## Schizosaccharomyces pombe tea2 (Kinesin-like protein tea2)

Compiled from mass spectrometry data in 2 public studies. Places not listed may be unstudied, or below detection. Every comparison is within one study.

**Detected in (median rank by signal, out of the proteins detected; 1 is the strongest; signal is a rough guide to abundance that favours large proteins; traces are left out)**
- cultured cells	#2400 of 3600 (1 study)

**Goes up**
- Schizosaccharomyces pombe whole-cell lysates | phosphate-free medium for 4 h vs before starvation | 1.3×
- Schizosaccharomyces pombe whole-cell lysates | phosphate-free medium for 8 h vs before starvation | 1.6×
- Schizosaccharomyces pombe whole-cell lysates | phosphate-free medium for 12 h vs before starvation | 1.8×
- Schizosaccharomyces pombe whole-cell lysates | phosphate-free medium for 24 h vs before starvation | 1.5×